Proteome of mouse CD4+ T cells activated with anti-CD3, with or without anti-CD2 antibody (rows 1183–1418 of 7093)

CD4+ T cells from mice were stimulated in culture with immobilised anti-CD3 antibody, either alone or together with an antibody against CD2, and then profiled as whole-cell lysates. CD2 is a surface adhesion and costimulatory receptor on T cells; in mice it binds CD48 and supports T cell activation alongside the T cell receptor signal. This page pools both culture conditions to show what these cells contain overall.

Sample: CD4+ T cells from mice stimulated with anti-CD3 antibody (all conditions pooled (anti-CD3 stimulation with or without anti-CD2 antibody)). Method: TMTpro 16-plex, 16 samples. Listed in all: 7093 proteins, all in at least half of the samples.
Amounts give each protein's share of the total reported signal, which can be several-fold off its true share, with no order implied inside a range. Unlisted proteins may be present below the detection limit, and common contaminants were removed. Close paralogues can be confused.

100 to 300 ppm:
gene,name
Aak1,AP2-associated protein kinase 1
Abi1,Abl interactor 1
Ada,Adenosine deaminase
Add1,Alpha-adducin
Adnp,Activity-dependent neuroprotector homeobox protein
Adprh,ADP-ribosylhydrolase ARH1
Ap1m1,AP-1 complex subunit mu-1
Ap2a2,AP-2 complex subunit alpha-2
Ap3d1,AP-3 complex subunit delta-1
Apbb1ip,Amyloid beta A4 precursor protein-binding family B member 1-interacting protein
Araf,Serine/threonine-protein kinase A-Raf
Arfgef1,Brefeldin A-inhibited guanine nucleotide-exchange protein 1
Arglu1,Arginine and glutamate-rich protein 1
Arhgap17,Rho GTPase-activating protein 17
Arhgap4,Rho GTPase activating protein 4
Arhgef18,Rho guanine nucleotide exchange factor 18
Arid1b,AT-rich interactive domain-containing protein 1B
Arpc4,Actin-related protein 2/3 complex subunit 4
Atad1,Outer mitochondrial transmembrane helix translocase
Atp11b,Phospholipid-transporting ATPase IF
Atp13a1,Endoplasmic reticulum transmembrane helix translocase
Atp2b1,Plasma membrane calcium-transporting ATPase 1
Atp5po,"ATP synthase peripheral stalk subunit OSCP, mitochondrial"
Atp6v1e1,V-type proton ATPase subunit E 1
Blvra,Biliverdin reductase A
Bzw2,eIF5-mimic protein 1
C1qbp,"Complement component 1 Q subcomponent-binding protein, mitochondrial"
Capn2,Calpain-2 catalytic subunit
Casp3,Caspase-3
Cbx5,Chromobox protein homolog 5
Ccdc22,Coiled-coil domain-containing protein 22
Cd2ap,CD2-associated protein
Cd47,Leukocyte surface antigen CD47
Cdc40,Pre-mRNA-processing factor 17
Cdk1,Cyclin-dependent kinase 1
Cdk13,Cyclin-dependent kinase 13
Celf1,CUGBP Elav-like family member 1
Chchd3,MICOS complex subunit Mic19
Chd1,Chromodomain-helicase-DNA-binding protein 1
Ckap4,Cytoskeleton-associated protein 4
Clint1,Clathrin interactor 1
Cntrl,Centriolin
Cops2,COP9 signalosome complex subunit 2
Cox5b,"Cytochrome c oxidase subunit 5B, mitochondrial"
Cpne3,Copine-3
Cpt2,"Carnitine O-palmitoyltransferase 2, mitochondrial"
Csnk2a1,Casein kinase II subunit alpha
Csnk2a2,Casein kinase II subunit alpha'
Cstf3,Cleavage stimulation factor subunit 3
Ctss,Cathepsin S
Cwf19l1,CWF19-like protein 1
Cyp51a1,Lanosterol 14-alpha demethylase
Dcaf1,DDB1- and CUL4-associated factor 1
Ddx47,Probable ATP-dependent RNA helicase DDX47
Ddx52,Probable ATP-dependent RNA helicase DDX52
Def6,Differentially expressed in FDCP 6
Dgkz,Diacylglycerol kinase
Dhfr,Dihydrofolate reductase
Dnajb1,DnaJ homolog subfamily B member 1
Dnajc2,DnaJ homolog subfamily C member 2
Dnajc3,DnaJ homolog subfamily C member 3
Dnajc9,DnaJ homolog subfamily C member 9
Dpp9,Dipeptidyl peptidase 9
Ech1,"Delta(3,5)-Delta(2,4)-dienoyl-CoA isomerase, mitochondrial"
Eci1,"Enoyl-CoA delta isomerase 1, mitochondrial"
Eef1b,Elongation factor 1-beta
Efl1,Elongation factor-like GTPase 1
Ehd3,EH domain-containing protein 3
Eif2b3,Translation initiation factor eIF2B subunit gamma
Emb,Embigin
Epb41,Protein 4.1
Eps15l1,Epidermal growth factor receptor substrate 15-like 1
Erbin,Erbin
Exosc8,Exosome complex component RRP43
FAM120A,Constitutive coactivator of PPAR-gamma-like protein 1
Fam76b,Protein FAM76B
Fam98b,Protein FAM98B
Fdxr,"NADPH:adrenodoxin oxidoreductase, mitochondrial"
Fkbp3,Peptidyl-prolyl cis-trans isomerase FKBP3
Fkbp8,Peptidyl-prolyl cis-trans isomerase FKBP8
Frg1,Protein FRG1
Ftsj3,pre-rRNA 2'-O-ribose RNA methyltransferase FTSJ3
Fxr1,RNA-binding protein FXR1
Fyn,Tyrosine-protein kinase Fyn
Gbp3,Guanylate-binding protein 3
Gbp6,Guanylate-binding protein 6
Gigyf2,GRB10-interacting GYF protein 2
Glrx3,Glutaredoxin-3
Gltp,Glycolipid transfer protein
Gmfb,Glia maturation factor beta
Gna13,Guanine nucleotide-binding protein subunit alpha-13
Gnl2,Nucleolar GTP-binding protein 2
Gpx1,Glutathione peroxidase 1
Gtpbp1,GTP-binding protein 1
Gzmb,"Granzyme B(G,H)"
Hells,Lymphocyte-specific helicase
Hexb,Beta-hexosaminidase subunit beta
Hk2,Hexokinase-2
Hmgn5,High mobility group nucleosome-binding domain-containing protein 5
Hsd17b10,3-hydroxyacyl-CoA dehydrogenase type-2
Idh1,Isocitrate dehydrogenase [NADP] cytoplasmic
Ik,Protein Red
Ilk,Scaffold protein ILK
Ipo9,Importin-9
Iws1,Protein IWS1 homolog
Jup,Junction plakoglobin
Kcnab2,Voltage-gated potassium channel subunit beta-2
Kif2a,Kinesin-like protein KIF2A
Krr1,KRR1 small subunit processome component homolog
Lactb,"Serine beta-lactamase-like protein LACTB, mitochondrial"
Lig3,DNA ligase 3
Lpxn,Leupaxin
Ly9,T-lymphocyte surface antigen Ly-9
Manba,Beta-mannosidase
Map1s,Microtubule-associated protein 1S
Mbd2,Methyl-CpG-binding domain protein 2
Mlec,Malectin
Mogs,Mannosyl-oligosaccharide glucosidase
Mphosph10,U3 small nucleolar ribonucleoprotein protein MPP10
Mtdh,Protein LYRIC
Myg1,MYG1 exonuclease
Myo1c,Unconventional myosin-Ic
Nampt,Nicotinamide phosphoribosyltransferase
Ncapg,"Non-SMC condensin I complex, subunit G"
Ncor1,Nuclear receptor corepressor 1
Ndufa12,NADH dehydrogenase [ubiquinone] 1 alpha subcomplex subunit 12
Ndufb10,NADH dehydrogenase [ubiquinone] 1 beta subcomplex subunit 10
Ndufs2,"NADH dehydrogenase [ubiquinone] iron-sulfur protein 2, mitochondrial"
Nfatc2,"Nuclear factor of activated T-cells, cytoplasmic 2"
Nmt1,Glycylpeptide N-tetradecanoyltransferase 1
Nol6,Nucleolar protein 6
Nosip,Nitric oxide synthase-interacting protein
Npepl1,Probable aminopeptidase NPEPL1
Oga,Protein O-GlcNAcase
Osbp,Oxysterol-binding protein 1
Osbpl8,Oxysterol-binding protein-related protein 8
Osgep,tRNA N6-adenosine threonylcarbamoyltransferase
Papola,Poly(A) polymerase alpha
Pcbp2,Poly(rC)-binding protein 2
Pdk1,"[Pyruvate dehydrogenase (acetyl-transferring)] kinase isozyme 1, mitochondrial"
Pdk3,"[Pyruvate dehydrogenase (acetyl-transferring)] kinase isozyme 3, mitochondrial"
Pdlim5,PDZ and LIM domain protein 5
Pebp1,Phosphatidylethanolamine-binding protein 1
Pi4ka,Phosphatidylinositol 4-kinase alpha
Pik3r1,Phosphatidylinositol 3-kinase regulatory subunit alpha
Pnkp,Bifunctional polynucleotide phosphatase/kinase
Pola1,DNA polymerase alpha catalytic subunit
Poldip3,Polymerase delta-interacting protein 3
Polr1a,DNA-directed RNA polymerase I subunit RPA1
Ppan,Suppressor of SWI4 1 homolog
Ppp2r5d,Serine/threonine-protein phosphatase 2A 56 kDa regulatory subunit
Ppp6c,Serine/threonine-protein phosphatase 6 catalytic subunit
Prkcsh,Glucosidase 2 subunit beta
Prmt5,Protein arginine N-methyltransferase 5
Prrc2a,Protein PRRC2A
Psap,Prosaposin
Psmb3,Proteasome subunit beta type-3
Psmd14,26S proteasome non-ATPase regulatory subunit 14
Psmd8,26S proteasome non-ATPase regulatory subunit 8
Pspc1,Paraspeckle component 1
Ptbp3,Polypyrimidine tract-binding protein 3
Ptma,Prothymosin alpha
Purb,Transcriptional regulator protein Pur-beta
Pwp2,Periodic tryptophan protein 2 homolog
Pxn,Paxillin
Q6PIU9,Uncharacterized protein FLJ45252 homolog
Rab2a,Ras-related protein Rab-2A
Rab6a,Ras-related protein Rab-6A
Rbbp4,Histone-binding protein RBBP4
Rfc1,Replication factor C subunit 1
Rgs10,Regulator of G-protein signaling 10
Rhog,Rho-related GTP-binding protein RhoG
Rnf20,E3 ubiquitin-protein ligase BRE1A
Rpl12,Large ribosomal subunit protein uL11
Rpl19,Large ribosomal subunit protein eL19
Rpl27a,Large ribosomal subunit protein uL15
Rpl31,Large ribosomal subunit protein eL31
Rpl36a,Large ribosomal subunit protein eL42
Rpl37a,Large ribosomal subunit protein eL43
Rprd1b,Regulation of nuclear pre-mRNA domain-containing protein 1B
Rps14,Small ribosomal subunit protein uS11
Rps15,Small ribosomal subunit protein uS19
Rps6ka1,Ribosomal protein S6 kinase
Rrp1,Ribosomal RNA processing protein 1 homolog A
RTRAF,"RNA transcription, translation and transport factor protein"
Sacm1l,Phosphatidylinositol-3-phosphatase SAC1
Samm50,Sorting and assembly machinery component 50 homolog
Sbf1,Myotubularin-related protein 5
Sbno1,Protein strawberry notch homolog 1
Seh1l,Nucleoporin SEH1
Serpinb1a,Leukocyte elastase inhibitor A
Slc3a2,Amino acid transporter heavy chain SLC3A2
Smarcd2,SWI/SNF-related matrix-associated actin-dependent regulator of chromatin subfamily D member 2
Snrnp70,U1 small nuclear ribonucleoprotein 70 kDa
Snrpb/Snrpn,Small nuclear ribonucleoprotein-associated protein B
Snrpd3,Small nuclear ribonucleoprotein Sm D3
Snx6,Sorting nexin-6
Srsf7,Serine/arginine-rich splicing factor 7
Strn,Striatin
Surf6,Surfeit locus protein 6
Svil,Supervillin
Syk,Tyrosine-protein kinase SYK
Tapbpl,Tapasin-related protein
Tbc1d1,TBC1 domain family member 1
Tbl1xr1,F-box-like/WD repeat-containing protein TBL1XR1
Tfip11,Tuftelin-interacting protein 11
Themis,Protein THEMIS
Timm13,Mitochondrial import inner membrane translocase subunit Tim13
Tm9sf3,Transmembrane 9 superfamily member 3
Tpd52l2,Tumor protein D54
Tpt1,Translationally-controlled tumor protein
Trmt10c,tRNA methyltransferase 10 homolog C
Trmt2a,tRNA (uracil-5-)-methyltransferase homolog A
Txnl1,Thioredoxin-like protein 1
Txnrd1,"Thioredoxin reductase 1, cytoplasmic"
U2af1,Splicing factor U2AF 35 kDa subunit
Uba7,Ubiquitin-like modifier-activating enzyme 7
Ubap2,Ubiquitin-associated protein 2
Ube2i,SUMO-conjugating enzyme UBC9
Ube2v1,Ubiquitin-conjugating enzyme E2 variant 1
Unc45a,Protein unc-45 homolog A
Uqcrfs1,"Cytochrome b-c1 complex subunit Rieske, mitochondrial"
Urb1,Nucleolar pre-ribosomal-associated protein 1
Usp47,Ubiquitin carboxyl-terminal hydrolase 47
Utp6,U3 small nucleolar RNA-associated protein 6 homolog
Vapb,Vesicle-associated membrane protein-associated protein B
Vps4b,Vacuolar protein sorting-associated protein 4B
Was,Actin nucleation-promoting factor WAS
Wasf2,Actin-binding protein WASF2
Wdhd1,WD repeat and HMG-box DNA-binding protein 1
Wdr36,WD repeat domain 36
Wipf1,WAS/WASL-interacting protein family member 1
Wtap,Pre-mRNA-splicing regulator WTAP
Ythdf2,YTH domain-containing family protein 2
Zc3h15,Zinc finger CCCH domain-containing protein 15
Zmpste24,CAAX prenyl protease 1 homolog